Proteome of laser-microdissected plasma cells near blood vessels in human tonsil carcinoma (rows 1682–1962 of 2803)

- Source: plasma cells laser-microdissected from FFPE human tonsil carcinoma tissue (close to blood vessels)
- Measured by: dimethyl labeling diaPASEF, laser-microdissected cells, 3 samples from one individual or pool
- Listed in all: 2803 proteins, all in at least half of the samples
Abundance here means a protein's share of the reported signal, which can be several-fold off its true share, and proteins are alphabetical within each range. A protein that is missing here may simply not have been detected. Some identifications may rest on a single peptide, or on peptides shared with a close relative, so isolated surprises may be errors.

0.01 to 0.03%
Symbol	Description
ABCE1	ATP-binding cassette sub-family E member 1
ACAA1	3-ketoacyl-CoA thiolase, peroxisomal
ACADS	Short-chain specific acyl-CoA dehydrogenase, mitochondrial
ACAT2	Acetyl-CoA acetyltransferase, cytosolic
ACSL5	Long-chain-fatty-acid--CoA ligase 5
ACTL6A	Actin-like protein 6A
ADD1	Alpha-adducin
AFDN	Afadin
AFG3L2	Mitochondrial inner membrane m-AAA protease component AFG3L2
AGFG1	Arf-GAP domain and FG repeat-containing protein 1
AIP	AH receptor-interacting protein
AK3	GTP:AMP phosphotransferase AK3, mitochondrial
ALDH18A1	Delta-1-pyrroline-5-carboxylate synthase
ALDH1L2	Mitochondrial 10-formyltetrahydrofolate dehydrogenase
ALDH3A1	Aldehyde dehydrogenase, dimeric NADP-preferring
ANK3	Ankyrin-3
ANXA8/ANXA8L1	Annexin A8
AP2B1	AP-2 complex subunit beta
API5	Apoptosis inhibitor 5
AQR	RNA helicase aquarius
ARF6	ADP-ribosylation factor 6
ARGLU1	Arginine and glutamate-rich protein 1
ARHGAP4	Rho GTPase-activating protein 4
ARL3	ADP-ribosylation factor-like protein 3
ASAH1	Acid ceramidase
ASH2L	Set1/Ash2 histone methyltransferase complex subunit ASH2
ASPSCR1	Tether containing UBX domain for GLUT4
ATM	Serine-protein kinase ATM
ATP2C1	Calcium-transporting ATPase type 2C member 1
BANF1	Barrier-to-autointegration factor
BCLAF1	Bcl-2-associated transcription factor 1
BDH2	Dehydrogenase/reductase SDR family member 6
C3	Complement C3
C8B	Complement component C8 beta chain
CAB39	Calcium-binding protein 39
CAMK2D	Calcium/calmodulin-dependent protein kinase type II subunit delta
CARS1	Cysteine--tRNA ligase, cytoplasmic
CBR3	Carbonyl reductase [NADPH] 3
CCAR2	Cell cycle and apoptosis regulator protein 2
CCDC25	Coiled-coil domain-containing protein 25
CD2AP	CD2-associated protein
CD3E	T-cell surface glycoprotein CD3 epsilon chain
CD47	Leukocyte surface antigen CD47
CD59	CD59 glycoprotein
CDC42BPB	Serine/threonine-protein kinase MRCK beta
CDC5L	Cell division cycle 5-like protein
CDC73	Parafibromin
CHERP	Calcium homeostasis endoplasmic reticulum protein
CHP1	Calcineurin B homologous protein 1
CLASP2	CLIP-associating protein 2
CMAS	N-acylneuraminate cytidylyltransferase
CNNM3	Metal transporter CNNM3
CNOT1	CCR4-NOT transcription complex subunit 1
COCH	Cochlin
COL5A2	Collagen alpha-2(V) chain
COL6A2	Collagen alpha-2(VI) chain
COLGALT1	Procollagen galactosyltransferase 1
COPS5	COP9 signalosome complex subunit 5
COPZ1	Coatomer subunit zeta-1
CRLF3	Cytokine receptor-like factor 3
CSNK2B	Casein kinase II subunit beta
CTNNA1	Catenin alpha-1
CTSB	Cathepsin B
CYB5R1	NADH-cytochrome b5 reductase 1
CYBB	NADPH oxidase 2
CYP20A1	Cytochrome P450 20A1
DDAH1	N(G),N(G)-dimethylarginine dimethylaminohydrolase 1
DDX1	ATP-dependent RNA helicase DDX1
DDX18	ATP-dependent RNA helicase DDX18
DDX47	Probable ATP-dependent RNA helicase DDX47
DDX54	ATP-dependent RNA helicase DDX54
DDX6	Probable ATP-dependent RNA helicase DDX6
DEF6	Differentially expressed in FDCP 6 homolog
DHX30	ATP-dependent RNA helicase DHX30
DHX36	ATP-dependent DNA/RNA helicase DHX36
DHX38	Pre-mRNA-splicing factor ATP-dependent RNA helicase PRP16
DNAJA2	DnaJ homolog subfamily A member 2
DNAJC11	DnaJ homolog subfamily C member 11
DOK2	Docking protein 2
DOK3	Docking protein 3
DRG2	Developmentally-regulated GTP-binding protein 2
DSC3	Desmocollin-3
DUT	Deoxyuridine 5'-triphosphate nucleotidohydrolase, mitochondrial
DYNC1LI2	Cytoplasmic dynein 1 light intermediate chain 2
DYNLRB1	Dynein light chain roadblock-type 1
EHD1	EH domain-containing protein 1
EIF2B3	Translation initiation factor eIF2B subunit gamma
EIF2B5	Translation initiation factor eIF2B subunit epsilon
EIF4E	Eukaryotic translation initiation factor 4E
EIF5B	Eukaryotic translation initiation factor 5B
EML3	Echinoderm microtubule-associated protein-like 3
EPB41L3	Band 4.1-like protein 3
EPPK1	Epiplakin
ERLIN1	Erlin-1
ERLIN2	Erlin-2
ESD	S-formylglutathione hydrolase
F13A1	Coagulation factor XIII A chain
FAF1	FAS-associated factor 1
FAHD2A	Oxaloacetate tautomerase FAHD2A, mitochondrial
FGA	Fibrinogen alpha chain
FLOT1	Flotillin-1
FTL	Ferritin light chain
FTSJ3	pre-rRNA 2'-O-ribose RNA methyltransferase FTSJ3
FUT8	Alpha-(1,6)-fucosyltransferase
FYB1	FYN-binding protein 1
G3BP2	Ras GTPase-activating protein-binding protein 2
GABPA	GA-binding protein alpha chain
GALE	UDP-glucose 4-epimerase
GBP4	Guanylate-binding protein 4
GIMAP7	GTPase IMAP family member 7
GIT1	ARF GTPase-activating protein GIT1
GK	Glycerol kinase
GNL3	Guanine nucleotide-binding protein-like 3
GOLPH3L	Golgi phosphoprotein 3-like
GRK2	Beta-adrenergic receptor kinase 1
GRWD1	Glutamate-rich WD repeat-containing protein 1
GTF2I	General transcription factor II-I
GUCY1A1	Guanylate cyclase soluble subunit alpha-1
GYG1	Glycogenin-1
H2BC20P/H2BC19P	Putative histone H2B type 2-C
H3-3A	Histone H3.3
HACD3	Very-long-chain (3R)-3-hydroxyacyl-CoA dehydratase 3
HAPLN3	Hyaluronan and proteoglycan link protein 3
HDDC2	5'-deoxynucleotidase HDDC2
HDHD2	Haloacid dehalogenase-like hydrolase domain-containing protein 2
HECTD3	E3 ubiquitin-protein ligase HECTD3
HEXA	Beta-hexosaminidase subunit alpha
HLTF	Helicase-like transcription factor
HMGN1	Non-histone chromosomal protein HMG-14
HNMT	Histamine N-methyltransferase
HP	Haptoglobin
HSD17B12	Very-long-chain 3-oxoacyl-CoA reductase
HSPH1	Heat shock protein 105 kDa
HUWE1	E3 ubiquitin-protein ligase HUWE1
IFIT5	Interferon-induced protein with tetratricopeptide repeats 5
IGSF8	Immunoglobulin superfamily member 8
IK	Protein Red
IKBIP	Inhibitor of nuclear factor kappa-B kinase-interacting protein
IKZF1	DNA-binding protein Ikaros
IL18	Interleukin-18
IQGAP2	Ras GTPase-activating-like protein IQGAP2
ITPR3	Inositol 1,4,5-trisphosphate-gated calcium channel ITPR3
JAK1	Tyrosine-protein kinase JAK1
KIAA1217	Sickle tail protein homolog
KRT78	Keratin, type II cytoskeletal 78
KTN1	Kinectin
LARS1	Leucine--tRNA ligase, cytoplasmic
LIMA1	LIM domain and actin-binding protein 1
LSM6	U6 snRNA-associated Sm-like protein LSm6
MACF1	Microtubule-actin cross-linking factor 1, isoforms 1/2/3/4/5
MAP2K3	Dual specificity mitogen-activated protein kinase kinase 3
MAU2	MAU2 chromatid cohesion factor homolog
MBD2	Methyl-CpG-binding domain protein 2
MCM2	DNA replication licensing factor MCM2
MDP1	Magnesium-dependent phosphatase 1
MKI67	Proliferation marker protein Ki-67
MLYCD	Malonyl-CoA decarboxylase, mitochondrial
MRGBP	MRG/MORF4L-binding protein
MRPL58	Large ribosomal subunit protein mL62
MRPS22	Small ribosomal subunit protein mS22
MSLN	Mesothelin
MTHFD2	Bifunctional methylenetetrahydrofolate dehydrogenase/cyclohydrolase, mitochondrial
MTREX	Exosome RNA helicase MTR4
MTX2	Metaxin-2
MYCBP	c-Myc-binding protein
MYH2	Myosin-2
MYO1B	Unconventional myosin-Ib
MYO1F	Unconventional myosin-If
NACA4P	Putative nascent polypeptide-associated complex subunit alpha-like protein
NAPRT	Nicotinate phosphoribosyltransferase
NAXE	NAD(P)H-hydrate epimerase
NBN	Nibrin
NCKAP1	Nck-associated protein 1
NDUFAF7	Protein arginine methyltransferase NDUFAF7, mitochondrial
NDUFS1	NADH-ubiquinone oxidoreductase 75 kDa subunit, mitochondrial
NEK9	Serine/threonine-protein kinase Nek9
NFATC2IP	NFATC2-interacting protein
NIBAN2	Protein Niban 2
NIF3L1	NIF3-like protein 1
NLN	Neurolysin, mitochondrial
NMI	N-myc-interactor
NOP9	Nucleolar protein 9
NSUN2	RNA cytosine C(5)-methyltransferase NSUN2
NT5DC1	5'-nucleotidase domain-containing protein 1
OS9	Protein OS-9
PAF1	RNA polymerase II-associated factor 1 homolog
PCBD1	Pterin-4-alpha-carbinolamine dehydratase
PCCA	Propionyl-CoA carboxylase alpha chain, mitochondrial
PCMT1	Protein-L-isoaspartate(D-aspartate) O-methyltransferase
PDCD5	Programmed cell death protein 5
PDS5A	Sister chromatid cohesion protein PDS5 homolog A
PELP1	Proline-, glutamic acid- and leucine-rich protein 1
PFDN2	Prefoldin subunit 2
PFKL	ATP-dependent 6-phosphofructokinase, liver type
PHRF1	PHD and RING finger domain-containing protein 1
PIN1	Peptidyl-prolyl cis-trans isomerase NIMA-interacting 1
PKP3	Plakophilin-3
PLG	Plasminogen
PLPBP	Pyridoxal phosphate homeostasis protein
PLS3	Plastin-3
PLSCR3	Phospholipid scramblase 3
POLDIP3	Polymerase delta-interacting protein 3
POLR2A	DNA-directed RNA polymerase II subunit RPB1
PPME1	Protein phosphatase methylesterase 1
PPP1R9B/PPP1R9A	Neurabin-2
PPP4C	Serine/threonine-protein phosphatase 4 catalytic subunit
PRP4K	Serine/threonine-protein kinase PRP4 homolog
PRXL2A	Peroxiredoxin-like 2A
PSIP1	PC4 and SFRS1-interacting protein
PSMD12	26S proteasome non-ATPase regulatory subunit 12
PSMD5	26S proteasome non-ATPase regulatory subunit 5
PSME4	Proteasome activator complex subunit 4
PTK2B	Protein-tyrosine kinase 2-beta
PTPN13	Tyrosine-protein phosphatase non-receptor type 13
PYGL	Glycogen phosphorylase, liver form
RAB13	Ras-related protein Rab-13
RAB14	Ras-related protein Rab-14
RAB3GAP2	Rab3 GTPase-activating protein non-catalytic subunit
RAB4A	Ras-related protein Rab-4A
RALA	Ras-related protein Ral-A
RASAL3	RAS protein activator like-3
RBBP4	Histone-binding protein RBBP4
RBM15	RNA-binding protein 15
RBM7	RNA-binding protein 7
RNF40	E3 ubiquitin-protein ligase BRE1B
RPL38	Large ribosomal subunit protein eL38
RPS27L	Ribosomal protein eS27-like
RRM2B	Ribonucleoside-diphosphate reductase subunit M2 B
RSL1D1	Ribosomal L1 domain-containing protein 1
RSU1	Ras suppressor protein 1
SCAF1	Splicing factor, arginine/serine-rich 19
SCFD1	Sec1 family domain-containing protein 1
SEC16A	Protein transport protein Sec16A
SEC63	Translocation protein SEC63 homolog
SERPINF1	Pigment epithelium-derived factor
SF3A3	Splicing factor 3A subunit 3
SIN3A	Paired amphipathic helix protein Sin3a
SIRT5	NAD-dependent protein deacylase sirtuin-5, mitochondrial
SLC1A4	Neutral amino acid transporter A
SLC25A11	Mitochondrial 2-oxoglutarate/malate carrier protein
SLC25A13	Electrogenic aspartate/glutamate antiporter SLC25A13, mitochondrial
SMARCA2	SWI/SNF-related matrix-associated actin-dependent regulator of chromatin subfamily A member 2
SMARCC2	SWI/SNF complex subunit SMARCC2
SMNDC1	Survival of motor neuron-related-splicing factor 30
SMPDL3B	Acid sphingomyelinase-like phosphodiesterase 3b
SNX2	Sorting nexin-2
SPR	Sepiapterin reductase
SRP54	Signal recognition particle subunit SRP54
STXBP3	Syntaxin-binding protein 3
SYK	Tyrosine-protein kinase SYK
TAP2	Antigen peptide transporter 2
TBC1D10C	Carabin
TBL1XR1	F-box-like/WD repeat-containing protein TBL1XR1
TEDC2	Tubulin epsilon and delta complex protein 2
TFAM	Transcription factor A, mitochondrial
THOC2	THO complex subunit 2
THOC6	THO complex subunit 6
TMOD3	Tropomodulin-3
TNXB	Tenascin-X
TPP2	Tripeptidyl-peptidase 2
TUBAL3	Tubulin alpha chain-like 3
UACA	Uveal autoantigen with coiled-coil domains and ankyrin repeats
UBLCP1	Ubiquitin-like domain-containing CTD phosphatase 1
USP11	Ubiquitin carboxyl-terminal hydrolase 11
USP7	Ubiquitin carboxyl-terminal hydrolase 7
USP9X	Ubiquitin carboxyl-terminal hydrolase 9X
VASP	Vasodilator-stimulated phosphoprotein
VIRMA	Protein virilizer homolog
VPS4A	Vacuolar protein sorting-associated protein 4A
VWF	von Willebrand factor
WAS	Actin nucleation-promoting factor WAS
WDR11	WD repeat-containing protein 11
WDR26	WD repeat-containing protein 26
WIPF1	WAS/WASL-interacting protein family member 1
WIPF2	WAS/WASL-interacting protein family member 2
WNK1	Serine/threonine-protein kinase WNK1
XAB2	Pre-mRNA-splicing factor SYF1
XIRP2	Xin actin-binding repeat-containing protein 2
XPO1	Exportin-1
XPOT	Exportin-T
ZW10	Centromere/kinetochore protein zw10 homolog